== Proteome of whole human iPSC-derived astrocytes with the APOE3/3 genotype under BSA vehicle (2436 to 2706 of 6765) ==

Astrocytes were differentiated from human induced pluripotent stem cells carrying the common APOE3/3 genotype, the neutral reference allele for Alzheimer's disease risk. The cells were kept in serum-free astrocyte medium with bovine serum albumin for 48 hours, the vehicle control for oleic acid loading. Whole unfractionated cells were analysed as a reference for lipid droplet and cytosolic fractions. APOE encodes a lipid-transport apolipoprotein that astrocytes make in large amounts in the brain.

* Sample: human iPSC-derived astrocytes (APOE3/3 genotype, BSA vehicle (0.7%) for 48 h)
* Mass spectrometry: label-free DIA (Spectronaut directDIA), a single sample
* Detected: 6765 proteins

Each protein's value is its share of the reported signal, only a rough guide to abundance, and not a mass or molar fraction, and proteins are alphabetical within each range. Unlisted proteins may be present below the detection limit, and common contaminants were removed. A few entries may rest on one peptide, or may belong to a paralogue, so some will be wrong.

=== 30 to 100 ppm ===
* AP2-associated protein kinase 1 (AAK1)
* Alanine--tRNA ligase, mitochondrial (AARS2)
* ATP-binding cassette sub-family B member 10, mitochondrial (ABCB10)
* ATP-binding cassette sub-family C member 4 (ABCC4)
* Acyl-CoA dehydrogenase family member 11 (ACAD11)
* Short-chain specific acyl-CoA dehydrogenase, mitochondrial (ACADS)
* Short/branched chain specific acyl-CoA dehydrogenase, mitochondrial (ACADSB)
* Medium-chain acyl-CoA ligase ACSF2, mitochondrial (ACSF2)
* Long-chain-fatty-acid--CoA ligase 1 (ACSL1)
* Acyl-CoA synthetase short-chain family member 3, mitochondrial (ACSS3)
* Glycogen debranching enzyme (AGL)
* 1-acyl-sn-glycerol-3-phosphate acyltransferase epsilon (AGPAT5)
* Aldehyde dehydrogenase family 3 member B1 (ALDH3B1)
* Ankyrin repeat domain-containing protein 13A (ANKRD13A)
* Acidic leucine-rich nuclear phosphoprotein 32 family member B (ANP32B)
* Anthrax toxin receptor 1 (ANTXR1)
* Apoptosis inhibitor 5 (API5)
* RNA helicase aquarius (AQR)
* AT-rich interactive domain-containing protein 1A (ARID1A)
* ADP-ribosylation factor-like protein 10 (ARL10)
* ADP-ribosylation factor-like protein 3 (ARL3)
* Phospholipid-transporting ATPase IF (ATP11B)
* ATP synthase mitochondrial F1 complex assembly factor 1 (ATPAF1)
* Methylglutaconyl-CoA hydratase, mitochondrial (AUH)
* Tyrosine-protein kinase receptor UFO (AXL)
* Vesicle transport protein SEC20 (BNIP1)
* Butyrophilin subfamily 3 member A3 (BTN3A3)
* Protein BUD31 homolog (BUD31)
* Bystin (BYSL)
* Protein Njmu-R1 (C17orf75)
* Calcium-binding protein 39 (CAB39)
* Calpain small subunit 1 (CAPNS1)
* Calpastatin (CAST)
* Carbonyl reductase [NADPH] 3 (CBR3)
* Girdin (CCDC88A)
* CCN family member 1 (CCN1)
* CD276 antigen (CD276)
* CUB domain-containing protein 1 (CDCP1)
* Phosphatidate cytidylyltransferase 2 (CDS2)
* CCAAT/enhancer-binding protein zeta (CEBPZ)
* CUGBP Elav-like family member 1 (CELF1)
* Cadherin EGF LAG seven-pass G-type receptor 3 (CELSR3)
* MICOS complex subunit MIC25 (CHCHD6)
* Charged multivesicular body protein 3 (CHMP3)
* Protein cornichon homolog 4 (CNIH4)
* CCR4-NOT transcription complex subunit 10 (CNOT10)
* Conserved oligomeric Golgi complex subunit 7 (COG7)
* Collagen alpha-2(V) chain (COL5A2)
* COP9 signalosome complex subunit 5 (COPS5)
* Copine-3 (CPNE3)
* RNA polymerase-associated protein CTR9 homolog (CTR9)
* Cytochrome b5 type B (CYB5B)
* Cytochrome b-245 chaperone 1 (CYBC1)
* N(G),N(G)-dimethylarginine dimethylaminohydrolase 1 (DDAH1)
* Diablo IAP-binding mitochondrial protein (DIABLO)
* D-aminoacyl-tRNA deacylase 1 (DTD1)
* Dual specificity protein phosphatase 3 (DUSP3)
* Cytoplasmic dynein 1 light intermediate chain 2 (DYNC1LI2)
* Dynein light chain 1, cytoplasmic (DYNLL1)
* ER degradation-enhancing alpha-mannosidase-like protein 3 (EDEM3)
* Early endosome antigen 1 (EEA1)
* Eukaryotic translation initiation factor 3 subunit G (EIF3G)
* Eukaryotic translation initiation factor 4H (EIF4H)
* ER membrane protein complex subunit 10 (EMC10)
* Endoplasmic reticulum metallopeptidase 1 (ERMP1)
* Exocyst complex component 2 (EXOC2)
* Exocyst complex component 7 (EXOC7)
* Exosome complex component 10 (EXOSC10)
* Protein FAM13A (FAM13A)
* Soluble lamin-associated protein of 75 kDa (FAM169A)
* Protein FAM3C (FAM3C)
* Farnesyl pyrophosphate synthase (FDPS)
* Peptidyl-prolyl cis-trans isomerase FKBP1A (FKBP1A)
* Glucose-6-phosphatase 3 (G6PC3)
* Neuromodulin (GAP43)
* Trifunctional purine biosynthetic protein adenosine-3 (GART)
* Golgi-associated kinase 1B (GASK1B)
* Glutamine--fructose-6-phosphate aminotransferase [isomerizing] 1 (GFPT1)
* Glycoprotein integral membrane protein 1 (GINM1)
* Golgi-associated plant pathogenesis-related protein 1 (GLIPR2)
* GMP reductase 2 (GMPR2)
* Golgin subfamily A member 1 (GOLGA1)
* Growth factor receptor-bound protein 2 (GRB2)
* Histone H1.2 (H1-2)
* Heme-binding protein 1 (HEBP1)
* Huntingtin-interacting protein 1 (HIP1)
* Non-histone chromosomal protein HMG-17 (HMGN2)
* 17S U2 SnRNP complex component HTATSF1 (HTATSF1)
* MICOS complex subunit MIC60 (IMMT)
* Integrator complex subunit 5 (INTS5)
* Integrator complex subunit 7 (INTS7)
* Importin-9 (IPO9)
* Iron-sulfur cluster assembly enzyme ISCU (ISCU)
* IST1 homolog (IST1)
* Integrin alpha-7 (ITGA7)
* Integrin alpha-E (ITGAE)
* Integrin beta-5 (ITGB5)
* Integral membrane protein 2B (ITM2B)
* Intersectin-2 (ITSN2)
* Lysine-specific demethylase 5A (KDM5A)
* Dyslexia-associated protein KIAA0319-like protein (KIAA0319L)
* Kinesin-like protein KIF3A (KIF3A)
* Kelch-like protein 6 (KLHL6)
* GTPase KRas (KRAS)
* Lethal(2) giant larvae protein homolog 1 (LLGL1)
* Lipase maturation factor 1 (LMF1)
* Serine/threonine-protein kinase LMTK2 (LMTK2)
* Lysophospholipid acyltransferase 5 (LPCAT3)
* Leucine-rich repeat and calponin homology domain-containing protein 4 (LRCH4)
* Leucine-rich repeat neuronal protein 2 (LRRN2)
* U6 snRNA-associated Sm-like protein LSm6 (LSM6)
* ADP-ribose glycohydrolase MACROD1 (MACROD1)
* Melanoma-associated antigen D2 (MAGED2)
* Alpha-mannosidase 2 (MAN2A1)
* Amine oxidase [flavin-containing] A (MAOA)
* Dual specificity mitogen-activated protein kinase kinase 6 (MAP2K6)
* Methionine--tRNA ligase, cytoplasmic (MARS1)
* Multiple coagulation factor deficiency protein 2 (MCFD2)
* MTOR-associated protein MEAK7 (MEAK7)
* Mitofusin-2 (MFN2)
* GATOR2 complex protein MIOS (MIOS)
* Neprilysin (MME)
* Myosin phosphatase Rho-interacting protein (MPRIP)
* Large ribosomal subunit protein uL16m (MRPL16)
* Large ribosomal subunit protein bL20m (MRPL20)
* Large ribosomal subunit protein bL27m (MRPL27)
* Large ribosomal subunit protein bL28m (MRPL28)
* Small ribosomal subunit protein mS35 (MRPS35)
* Methylsterol monooxygenase 1 (MSMO1)
* Metastasis-associated protein MTA3 (MTA3)
* Metaxin-2 (MTX2)
* MYG1 exonuclease (MYG1)
* Myosin regulatory light polypeptide 9 (MYL9)
* Unconventional myosin-Id (MYO1D)
* Nascent polypeptide-associated complex subunit alpha, muscle-specific form (NACA)
* Nuclear autoantigenic sperm protein (NASP)
* NBAS subunit of NRZ tethering complex (NBAS)
* NADH dehydrogenase [ubiquinone] 1 alpha subcomplex subunit 10, mitochondrial (NDUFA10)
* Arginine-hydroxylase NDUFAF5, mitochondrial (NDUFAF5)
* Protein arginine methyltransferase NDUFAF7, mitochondrial (NDUFAF7)
* NADH dehydrogenase [ubiquinone] 1 beta subcomplex subunit 5, mitochondrial (NDUFB5)
* NADH dehydrogenase [ubiquinone] 1 subunit C2 (NDUFC2)
* NADH dehydrogenase [ubiquinone] iron-sulfur protein 8, mitochondrial (NDUFS8)
* Adaptin ear-binding coat-associated protein 2 (NECAP2)
* Neurofilament light polypeptide (NEFL)
* Nuclear factor 1 C-type (NFIC)
* Nucleolar complex protein 3 homolog (NOC3L)
* 28S rRNA (cytosine(4447)-C(5))-methyltransferase (NOP2)
* Nephronectin (NPNT)
* Neuronal cell adhesion molecule (NRCAM)
* Nuclear ubiquitous casein and cyclin-dependent kinase substrate 1 (NUCKS1)
* NTF2-related export protein 1 (NXT1)
* Oxysterol-binding protein 1 (OSBP)
* Ubiquitin thioesterase OTUB1 (OTUB1)
* P2X purinoceptor 4 (P2RX4)
* Prolyl 3-hydroxylase 2 (P3H2)
* Transmembrane prolyl 4-hydroxylase (P4HTM)
* Protein kinase C and casein kinase substrate in neurons protein 2 (PACSIN2)
* Bifunctional 3'-phosphoadenosine 5'-phosphosulfate synthase 2 (PAPSS2)
* Poly [ADP-ribose] polymerase 1 (PARP1)
* 28 kDa heat- and acid-stable phosphoprotein (PDAP1)
* [Pyruvate dehydrogenase (acetyl-transferring)] kinase isozyme 1, mitochondrial (PDK1)
* [Pyruvate dehydrogenase (acetyl-transferring)] kinase isozyme 2, mitochondrial (PDK2)
* PDZ and LIM domain protein 3 (PDLIM3)
* Peroxisome assembly protein 12 (PEX12)
* Peroxisome assembly protein 26 (PEX26)
* Phosphoribosylformylglycinamidine synthase (PFAS)
* Phosphoacetylglucosamine mutase (PGM3)
* Pleckstrin homology-like domain family A member 3 (PHLDA3)
* GPI ethanolamine phosphate transferase 2, catalytic subunit (PIGG)
* 1-phosphatidylinositol 4,5-bisphosphate phosphodiesterase delta-4 (PLCD4)
* Plexin-D1 (PLXND1)
* Podocan (PODN)
* DNA-directed RNA polymerase I subunit RPA43 (POLR1F)
* DNA-directed RNA polymerases I, II, and III subunit RPABC3 (POLR2H)
* Liprin-alpha-1 (PPFIA1)
* Protein phosphatase 1L (PPM1L)
* Serine/threonine-protein phosphatase 2A catalytic subunit alpha isoform (PPP2CA)
* Serine/threonine-protein phosphatase 2A 55 kDa regulatory subunit B alpha isoform (PPP2R2A)
* Protein phosphatase 3 catalytic subunit alpha (PPP3CA)
* Prolyl endopeptidase-like (PREPL)
* 5'-AMP-activated protein kinase subunit gamma-1 (PRKAG1)
* Serine/threonine-protein kinase D1 (PRKD1)
* Pre-mRNA-splicing factor 38A (PRPF38A)
* Proteasome subunit beta type-2 (PSMB2)
* Proteasome inhibitor PI31 subunit (PSMF1)
* Pentatricopeptide repeat-containing protein 1, mitochondrial (PTCD1)
* Receptor-type tyrosine-protein phosphatase F (PTPRF)
* Pseudouridylate synthase 7 homolog (PUS7)
* Ras-related protein Rab-31 (RAB31)
* Ras-related protein Rab-32 (RAB32)
* Ras-related protein Rab-4A (RAB4A)
* Ras-related protein Rab-4B (RAB4B)
* Ras-related protein Rab-8B (RAB8B)
* E3 ubiquitin-protein ligase RBBP6 (RBBP6)
* RNA-binding protein 12 (RBM12)
* RNA-binding protein 27 (RBM27)
* RNA-binding protein 28 (RBM28)
* RNA-binding protein 3 (RBM3)
* Regulator of DNA class I crossover intermediates 1 (REDIC1)
* Raftlin (RFTN1)
* Ribosomal oxygenase 1 (RIOX1)
* Regulator of microtubule dynamics protein 2 (RMDN2)
* E3 ubiquitin-protein ligase RNF170 (RNF170)
* Rho-associated protein kinase 1 (ROCK1)
* Tyrosine-protein kinase transmembrane receptor ROR2 (ROR2)
* Large ribosomal subunit protein eL43 (RPL37A)
* Ribonuclease P protein subunit p40 (RPP40)
* Ribosomal RNA-processing protein 7 homolog A (RRP7A)
* RNA transcription, translation and transport factor protein (RTRAF)
* RUS family member 1 (RUSF1)
* U4/U6.U5 tri-snRNP-associated protein 1 (SART1)
* Stromal cell-derived factor 2 (SDF2)
* Protein transport protein Sec16A (SEC16A)
* Protein transport protein Sec24B (SEC24B)
* Seizure 6-like protein 2 (SEZ6L2)
* SHC-transforming protein 1 (SHC1)
* Long-chain fatty acid transport protein 4 (SLC27A4)
* Sodium-coupled neutral amino acid symporter 2 (SLC38A2)
* Electroneutral sodium bicarbonate exchanger 1 (SLC4A8)
* Solute carrier family 52, riboflavin transporter, member 2 (SLC52A2)
* SAFB-like transcription modulator (SLTM)
* Mothers against decapentaplegic homolog 1 (SMAD1)
* Small integral membrane protein 20 (SMIM20)
* WD40 repeat-containing protein SMU1 (SMU1)
* Sorting nexin-9 (SNX9)
* Nuclear autoantigen Sp-100 (SP100)
* SPATS2-like protein (SPATS2L)
* Protein spinster homolog 1 (SPNS1)
* Starch-binding domain-containing protein 1 (STBD1)
* STE20/SPS1-related proline-alanine-rich protein kinase (STK39)
* Stonin-2 (STON2)
* Syntaxin-5 (STX5)
* Symplekin (SYMPK)
* Nesprin-1 (SYNE1)
* Synaptopodin (SYNPO)
* Translational activator of cytochrome c oxidase 1 (TACO1)
* Phosphatidate cytidylyltransferase, mitochondrial (TAMM41)
* Protein TANC1 (TANC1)
* Threonine--tRNA ligase, mitochondrial (TARS2)
* TBC1 domain family member 15 (TBC1D15)
* Transducin beta-like protein 3 (TBL3)
* Thrombospondin-3 (THBS3)
* Cytotoxic granule associated RNA binding protein TIA1 (TIA1)
* Mitochondrial import inner membrane translocase subunit Tim21 (TIMM21)
* Tight junction protein 1 (TJP1)
* Transmembrane and coiled-coil domain protein 3 (TMCC3)
* Transmembrane protein 181 (TMEM181)
* Transmembrane protein 41A (TMEM41A)
* Tropomodulin-3 (TMOD3)
* Protein O-mannosyl-transferase TMTC3 (TMTC3)
* Torsin-1A-interacting protein 2 (TOR1AIP2)
* Quinone oxidoreductase PIG3 (TP53I3)
* Tripartite motif-containing protein 2 (TRIM2)
* E3 ubiquitin-protein ligase TRIM4 (TRIM4)
* Pseudouridylate synthase TRUB1 (TRUB1)
* Twinfilin-1 (TWF1)
* Ubiquitin-conjugating enzyme E2 D3 (UBE2D3)
* Ubiquitin conjugation factor E4 A (UBE4A)
* RING finger protein unkempt homolog (UNK)
* Vesicle transport protein USE1 (USE1)
* U3 small nucleolar RNA-associated protein 18 homolog (UTP18)
* Vacuolar ATPase assembly protein VMA12 (VMA12)
* Vacuolar protein sorting-associated protein 16 homolog (VPS16)
* Vacuolar protein sorting-associated protein 4A (VPS4A)
* WD repeat-containing protein 5 (WDR5)
* Methylosome protein WDR77 (WDR77)
* Protein YIPF5 (YIPF5)
* Zinc finger CCCH domain-containing protein 4 (ZC3H4)
* Zinc finger C3HC-type protein 1 (ZC3HC1)
* Palmitoyltransferase ZDHHC18 (ZDHHC18)